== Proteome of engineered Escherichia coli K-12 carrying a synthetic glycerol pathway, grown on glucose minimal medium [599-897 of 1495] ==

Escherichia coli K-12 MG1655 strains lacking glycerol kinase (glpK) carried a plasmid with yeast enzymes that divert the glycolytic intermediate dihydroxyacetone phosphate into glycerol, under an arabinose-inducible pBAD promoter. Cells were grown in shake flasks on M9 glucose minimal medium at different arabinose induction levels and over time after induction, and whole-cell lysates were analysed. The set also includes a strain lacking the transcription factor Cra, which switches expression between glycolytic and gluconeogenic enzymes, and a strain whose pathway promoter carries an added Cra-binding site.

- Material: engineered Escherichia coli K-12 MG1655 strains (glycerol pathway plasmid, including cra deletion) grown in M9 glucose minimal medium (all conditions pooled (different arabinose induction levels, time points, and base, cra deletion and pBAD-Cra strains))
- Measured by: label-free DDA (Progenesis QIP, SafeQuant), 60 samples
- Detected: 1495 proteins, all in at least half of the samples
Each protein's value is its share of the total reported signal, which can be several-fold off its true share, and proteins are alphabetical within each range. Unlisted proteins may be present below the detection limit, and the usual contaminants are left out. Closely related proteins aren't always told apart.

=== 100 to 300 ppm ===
gene	accession	protein
acuI	P26646	Probable acrylyl-CoA reductase AcuI
ahr	P27250	Aldehyde reductase Ahr
aroP	P15993	Aromatic amino acid transport protein AroP
avtA	P09053	Valine--pyruvate aminotransferase
clpP	P0A6G7	ATP-dependent Clp protease proteolytic subunit
corA	P0ABI4	Magnesium transport protein CorA
corC	P0AE78	Magnesium and cobalt efflux protein CorC
cueO	P36649	Multicopper oxidase CueO
def	P0A6K3	Peptide deformylase
degQ	P39099	Periplasmic pH-dependent serine endoprotease DegQ
deoB	P0A6K6	Phosphopentomutase
deoC	P0A6L0	Deoxyribose-phosphate aldolase
dhaM	P37349	PEP-dependent dihydroxyacetone kinase, phosphoryl donor subunit DhaM
emrA	P27303	Multidrug export protein EmrA
gadB	P69910	Glutamate decarboxylase beta
gcd	P15877	Quinoprotein glucose dehydrogenase
glk	P0A6V8	Glucokinase
grxC	P0AC62	Glutaredoxin 3
gshA	P0A6W9	Glutamate--cysteine ligase
hemY	P0ACB7	Protein HemY
iscU	P0ACD4	Iron-sulfur cluster assembly scaffold protein IscU
kdsB	P04951	3-deoxy-manno-octulosonate cytidylyltransferase
moeA	P12281	Molybdopterin molybdenumtransferase
msrC	P76270	Free methionine-R-sulfoxide reductase
narL	P0AF28	Nitrate/nitrite response regulator protein NarL
nfsA	P17117	Oxygen-insensitive NADPH nitroreductase
parC	P0AFI2	DNA topoisomerase 4 subunit A
proP	P0C0L7	Proline/betaine transporter
psd	P0A8K1	Phosphatidylserine decarboxylase proenzyme
qorA	P28304	Quinone oxidoreductase 1
raiA	P0AD49	Ribosome-associated inhibitor A
ravA	P31473	Regulatory ATPase RavA
rcsF	P69411	Outer membrane lipoprotein RcsF
rimM	P0A7X6	Ribosome maturation factor RimM
rimO	P0AEI4	Ribosomal protein uS12 methylthiotransferase RimO
rlmI	P75876	Ribosomal RNA large subunit methyltransferase I
rluB	P37765	Ribosomal large subunit pseudouridine synthase B
rsuA	P0AA43	Ribosomal small subunit pseudouridine synthase A
sdhC	P69054	Succinate dehydrogenase cytochrome b556 subunit
speE	P09158	Polyamine aminopropyltransferase
trxA	P0AA25	Thioredoxin 1
ushA	P07024	Protein UshA
ybeD	P0A8J4	UPF0250 protein YbeD
ybgI	P0AFP6	GTP cyclohydrolase 1 type 2 homolog
ybiB	P30177	Uncharacterized protein YbiB
ygiB	P0ADT2	UPF0441 protein YgiB
ynfB	P76170	UPF0482 protein YnfB
yoaB	P0AEB7	RutC family protein YoaB

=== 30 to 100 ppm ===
symbol	protein_id	description
agp	P19926	Glucose-1-phosphatase
allR	P0ACN4	HTH-type transcriptional repressor AllR
ansA	P0A962	L-asparaginase 1
apt	P69503	Adenine phosphoribosyltransferase
araD	P08203	L-ribulose-5-phosphate 4-epimerase AraD
argB	P0A6C8	Acetylglutamate kinase
argC	P11446	N-acetyl-gamma-glutamyl-phosphate reductase
argF	P06960	Ornithine carbamoyltransferase subunit F
argP	P0A8S1	HTH-type transcriptional regulator ArgP
aroB	P07639	3-dehydroquinate synthase
aroC	P12008	Chorismate synthase
aroH	P00887	Phospho-2-dehydro-3-deoxyheptonate aldolase, Trp-sensitive
atpC	P0A6E6	ATP synthase epsilon chain
bcp	P0AE52	Peroxiredoxin Bcp
betB	P17445	Betaine aldehyde dehydrogenase
bioB	P12996	Biotin synthase
borD	P77330	Prophage lipoprotein Bor homolog
cbpA	P36659	Curved DNA-binding protein
cfa	P0A9H7	Cyclopropane-fatty-acyl-phospholipid synthase
cmk	P0A6I0	Cytidylate kinase
codB	P0AA82	Cytosine permease
cra	P0ACP1	Catabolite repressor/activator
curA	P76113	NADPH-dependent curcumin reductase
cusF	P77214	Cation efflux system protein CusF
cycA	P0AAE0	D-serine/D-alanine/glycine transporter
cydA	P0ABJ9	Cytochrome bd-I ubiquinol oxidase subunit 1
cysE	P0A9D4	Serine acetyltransferase
cysW	P0AEB0	Sulfate transport system permease protein CysW
darP	P0A8X0	Dual-action ribosomal maturation protein DarP
dcd	P28248	dCTP deaminase
ddlA	P0A6J8	D-alanine--D-alanine ligase A
ddlB	P07862	D-alanine--D-alanine ligase B
dkgA	Q46857	Methylglyoxal reductase DkgA
dnaA	P03004	Chromosomal replication initiator protein DnaA
dnaB	P0ACB0	Replicative DNA helicase DnaB
dnaN	P0A988	Beta sliding clamp
dppD	P0AAG0	Dipeptide transport ATP-binding protein DppD
dppF	P37313	Dipeptide transport ATP-binding protein DppF
dxs	P77488	1-deoxy-D-xylulose-5-phosphate synthase
entB	P0ADI4	Enterobactin synthase component B
eptC	P0CB39	Phosphoethanolamine transferase EptC
era	P06616	GTPase Era
exbB	P0ABU7	Biopolymer transport protein ExbB
fabD	P0AAI9	Malonyl CoA-acyl carrier protein transacylase
fdhE	P13024	Protein FdhE
fepA	P05825	Ferrienterobactin receptor
fiu	P75780	Catecholate siderophore receptor Fiu
fklB	P0A9L3	FKBP-type 22 kDa peptidyl-prolyl cis-trans isomerase
fmt	P23882	Methionyl-tRNA formyltransferase
fnr	P0A9E5	Fumarate and nitrate reduction regulatory protein
folA	P0ABQ4	Dihydrofolate reductase
folC	P08192	Dihydrofolate synthase/folylpolyglutamate synthase
fre	P0AEN1	NAD(P)H-flavin reductase
frsA	P04335	Esterase FrsA
fruA	P20966	PTS system fructose-specific EIIB'BC component
fruB	P69811	Multiphosphoryl transfer protein
ftsA	P0ABH0	Cell division protein FtsA
ftsX	P0AC30	Cell division protein FtsX
galE	P09147	UDP-glucose 4-epimerase
gatA	P69828	PTS system galactitol-specific EIIA component
gatD	P0A9S3	Galactitol 1-phosphate 5-dehydrogenase
gcvP	P33195	Glycine dehydrogenase (decarboxylating)
ggt	P18956	Glutathione hydrolase proenzyme
ghrA	P75913	Glyoxylate/hydroxypyruvate reductase A
glgA	P0A6U8	Glycogen synthase
glgC	P0A6V1	Glucose-1-phosphate adenylyltransferase
glgP	P0AC86	Glycogen phosphorylase
glnB	P0A9Z1	Nitrogen regulatory protein P-II 1
glnP	P0AEQ6	Glutamine transport system permease protein GlnP
gmk	P60546	Guanylate kinase
gpmB	P0A7A2	Probable phosphoglycerate mutase GpmB
gpsA	P0A6S7	Glycerol-3-phosphate dehydrogenase [NAD(P)+]
grcA	P68066	Autonomous glycyl radical cofactor
grxD	P0AC69	Glutaredoxin 4
gsiB	P75797	Glutathione-binding protein GsiB
gss	P0AES0	Bifunctional glutathionylspermidine synthetase/amidase
hchA	P31658	Protein/nucleic acid deglycase 1
hemB	P0ACB2	Delta-aminolevulinic acid dehydratase
hemC	P06983	Porphobilinogen deaminase
hemX	P09127	Protein HemX
hflD	P25746	High frequency lysogenization protein HflD
hflX	P25519	GTPase HflX
hisP	P07109	Histidine/lysine/arginine/ornithine transport ATP-binding protein HisP
hpf	P0AFX0	Ribosome hibernation promoting factor
hpt	P0A9M2	Hypoxanthine phosphoribosyltransferase
hrpA	P43329	ATP-dependent RNA helicase HrpA
hsdR	P08956	Type I restriction enzyme EcoKI endonuclease subunit
ilvA	P04968	L-threonine dehydratase biosynthetic IlvA
iscA	P0AAC8	Iron-binding protein IscA
ispA	P22939	Farnesyl diphosphate synthase
kbp	P0ADE6	Potassium binding protein Kbp
kdgK	P37647	2-dehydro-3-deoxygluconokinase
kdsD	P45395	Arabinose 5-phosphate isomerase KdsD
kgtP	P0AEX3	Alpha-ketoglutarate permease
lepB	P00803	Signal peptidase I
lexA	P0A7C2	LexA repressor
ligA	P15042	DNA ligase
lldD	P33232	L-lactate dehydrogenase
loiP	P25894	Metalloprotease LoiP
lolD	P75957	Lipoprotein-releasing system ATP-binding protein LolD
lpoB	P0AB38	Penicillin-binding protein activator LpoB
lptA	P0ADV1	Lipopolysaccharide export system protein LptA
lptG	P0ADC6	Lipopolysaccharide export system permease protein LptG
lpxC	P0A725	UDP-3-O-acyl-N-acetylglucosamine deacetylase
ltaE	P75823	Low specificity L-threonine aldolase
lysA	P00861	Diaminopimelate decarboxylase
maa	P77791	Maltose O-acetyltransferase
macA	P75830	Macrolide export protein MacA
mak	P23917	Fructokinase
malM	P03841	Maltose operon periplasmic protein
manA	P00946	Mannose-6-phosphate isomerase
mdaB	P0AEY5	NADPH:quinone oxidoreductase MdaB
mdoD	P40120	Glucans biosynthesis protein D
menB	P0ABU0	1,4-dihydroxy-2-naphthoyl-CoA synthase
menI	P77781	1,4-dihydroxy-2-naphthoyl-CoA hydrolase
mepK	P0AB06	Peptidoglycan L,D-endopeptidase MepK
mgtA	P0ABB8	Magnesium-transporting ATPase, P-type 1
minC	P18196	Septum site-determining protein MinC
mlaD	P64604	Intermembrane phospholipid transport system binding protein MlaD
mlaF	P63386	Intermembrane phospholipid transport system ATP-binding protein MlaF
mltA	P0A935	Membrane-bound lytic murein transglycosylase A
mnmA	P25745	tRNA-specific 2-thiouridylase MnmA
mnmE	P25522	tRNA modification GTPase MnmE
mnmG	P0A6U3	tRNA uridine 5-carboxymethylaminomethyl modification enzyme MnmG
modA	P37329	Molybdate-binding protein ModA
modF	P31060	ABC transporter ATP-binding protein ModF
mpl	P37773	UDP-N-acetylmuramate--L-alanyl-gamma-D-glutamyl-meso-2,6-diaminoheptandioate ligase
mqo	P33940	Malate:quinone oxidoreductase
mrcA	P02918	Penicillin-binding protein 1A
mreC	P16926	Cell shape-determining protein MreC
msbA	P60752	ATP-dependent lipid A-core flippase
mscL	P0A742	Large-conductance mechanosensitive channel
msrB	P0A746	Peptide methionine sulfoxide reductase MsrB
mtlA	P00550	PTS system mannitol-specific EIICBA component
mtlD	P09424	Mannitol-1-phosphate 5-dehydrogenase
mug	P0A9H1	G/U mismatch-specific DNA glycosylase
murC	P17952	UDP-N-acetylmuramate--L-alanine ligase
murD	P14900	UDP-N-acetylmuramoylalanine--D-glutamate ligase
murF	P11880	UDP-N-acetylmuramoyl-tripeptide--D-alanyl-D-alanine ligase
nadC	P30011	Nicotinate-nucleotide pyrophosphorylase [carboxylating]
nagB	P0A759	Glucosamine-6-phosphate deaminase
nagC	P0AF20	DNA-binding transcriptional dual regulator NagC
nrdR	P0A8D0	Transcriptional repressor NrdR
nudE	P45799	ADP compounds hydrolase NudE
nuoA	P0AFC3	NADH-quinone oxidoreductase subunit A
nusB	P0A780	Transcription antitermination protein NusB
obgE	P42641	GTPase ObgE/CgtA
oppF	P77737	Oligopeptide transport ATP-binding protein OppF
otsA	P31677	Trehalose-6-phosphate synthase
oxyR	P0ACQ4	DNA-binding transcriptional dual regulator OxyR
parE	P20083	DNA topoisomerase 4 subunit B
pcnB	P0ABF1	Poly(A) polymerase I
pdxH	P0AFI7	Pyridoxine/pyridoxamine 5'-phosphate oxidase
pepQ	P21165	Xaa-Pro dipeptidase
pepT	P29745	Peptidase T
pflA	P0A9N4	Pyruvate formate-lyase 1-activating enzyme
pitA	P0AFJ7	Low-affinity inorganic phosphate transporter PitA
pliG	P76002	Inhibitor of g-type lysozyme
plsB	P0A7A7	Glycerol-3-phosphate acyltransferase
poxB	P07003	Pyruvate dehydrogenase [ubiquinone]
ppiC	P0A9L5	Peptidyl-prolyl cis-trans isomerase C
ppk	P0A7B1	Polyphosphate kinase
proV	P14175	Glycine betaine/proline betaine transport system ATP-binding protein ProV
pstS	P0AG82	Phosphate-binding protein PstS
purN	P08179	Phosphoribosylglycinamide formyltransferase
rapA	P60240	RNA polymerase-associated protein RapA
rcnR	P64530	Transcriptional repressor RcnR
rdgC	P36767	Recombination-associated protein RdgC
relA	P0AG20	GTP pyrophosphokinase
ribA	P0A7I7	GTP cyclohydrolase-2
ribD	P25539	Riboflavin biosynthesis protein RibD
ribE	P61714	6,7-dimethyl-8-ribityllumazine synthase
rlmL	P75864	Ribosomal RNA large subunit methyltransferase K/L
rlmM	P0ADR6	Ribosomal RNA large subunit methyltransferase M
rlmN	P36979	Dual-specificity RNA methyltransferase RlmN
rluC	P0AA39	Ribosomal large subunit pseudouridine synthase C
rluD	P33643	Ribosomal large subunit pseudouridine synthase D
rmf	P0AFW2	Ribosome modulation factor
rnc	P0A7Y0	Ribonuclease 3
rng	P0A9J0	Ribonuclease G
rob	P0ACI0	Right origin-binding protein
rpiA	P0A7Z0	Ribose-5-phosphate isomerase A
rpoE	P0AGB6	ECF RNA polymerase sigma-E factor
rpoN	P24255	RNA polymerase sigma-54 factor
rpoZ	P0A800	DNA-directed RNA polymerase subunit omega
rsmA	P06992	Ribosomal RNA small subunit methyltransferase A
rsmC	P39406	Ribosomal RNA small subunit methyltransferase C
rstA	P52108	Transcriptional regulatory protein RstA
secF	P0AG93	Protein translocase subunit SecF
selB	P14081	Selenocysteine-specific elongation factor
slp	P37194	Outer membrane protein Slp
slt	P0AGC3	Soluble lytic murein transglycosylase
slyA	P0A8W2	Transcriptional regulator SlyA
smpB	P0A832	SsrA-binding protein
speG	P0A951	Spermidine N(1)-acetyltransferase
srmB	P21507	ATP-dependent RNA helicase SrmB
sseA	P31142	3-mercaptopyruvate sulfurtransferase
sstT	P0AGE4	Serine/threonine transporter SstT
sufC	P77499	Probable ATP-dependent transporter SufC
tehB	P25397	Tellurite methyltransferase
thiI	P77718	tRNA sulfurtransferase
thyA	P0A884	Thymidylate synthase
tldD	P0AGG8	Metalloprotease TldD
tolA	P19934	Tol-Pal system protein TolA
tolQ	P0ABU9	Tol-Pal system protein TolQ
treA	P13482	Periplasmic trehalase
trmB	P0A8I5	tRNA (guanine-N(7)-)-methyltransferase
trmJ	P0AE01	tRNA (cytidine/uridine-2'-O-)-methyltransferase TrmJ
ubiD	P0AAB4	3-octaprenyl-4-hydroxybenzoate carboxy-lyase
ubiG	P17993	Ubiquinone biosynthesis O-methyltransferase
udk	P0A8F4	Uridine kinase
uspE	P0AAC0	Universal stress protein E
uup	P43672	ATP-binding protein Uup
uvrA	P0A698	UvrABC system protein A
uvrD	P03018	DNA helicase II
uvrY	P0AED5	Response regulator UvrY
wzzE	P0AG00	ECA polysaccharide chain length modulation protein
xseA	P04994	Exodeoxyribonuclease 7 large subunit
xthA	P09030	Exodeoxyribonuclease III
yaaA	P0A8I3	DNA-binding and peroxide stress resistance protein YaaA
yajO	P77735	1-deoxyxylulose-5-phosphate synthase YajO
ybaK	P0AAR3	Cys-tRNA(Pro)/Cys-tRNA(Cys) deacylase YbaK
ybcJ	P0AAS7	Putative RNA-binding protein YbcJ
ybjP	P75818	Uncharacterized lipoprotein YbjP
ycbX	P75863	Uncharacterized protein YcbX
yceH	P29217	UPF0502 protein YceH
yciH	P08245	Uncharacterized protein YciH
yciK	P31808	Uncharacterized oxidoreductase YciK
yciO	P0AFR4	Uncharacterized protein YciO
ydcI	P77171	Uncharacterized HTH-type transcriptional regulator YdcI
ydhF	P76187	Oxidoreductase YdhF
yebF	P33219	Protein YebF
yedD	P31063	Uncharacterized lipoprotein YedD
yeeZ	P0AD12	Protein YeeZ
yegP	P76402	UPF0339 protein YegP
yejK	P33920	Nucleoid-associated protein YejK
yfaY	P77808	NMN amidohydrolase-like protein YfaY
ygaM	P0ADQ7	Uncharacterized protein YgaM
yggN	P0ADS9	Uncharacterized protein YggN
yggS	P67080	Pyridoxal phosphate homeostasis protein
yggX	P0A8P3	Probable Fe(2+)-trafficking protein
ygiF	P30871	Inorganic triphosphatase
ygiM	P0ADT8	Uncharacterized protein YgiM
yheS	P63389	Probable ATP-binding protein YheS
yhhW	P46852	Quercetin 2,3-dioxygenase
yhhX	P46853	Uncharacterized oxidoreductase YhhX
yhiI	P37626	Uncharacterized protein YhiI
yhjJ	P37648	Protein YhjJ
yiaD	P37665	Probable lipoprotein YiaD
yibL	P0ADK8	Uncharacterized protein YibL
yigB	P0ADP0	5-amino-6-(5-phospho-D-ribitylamino)uracil phosphatase YigB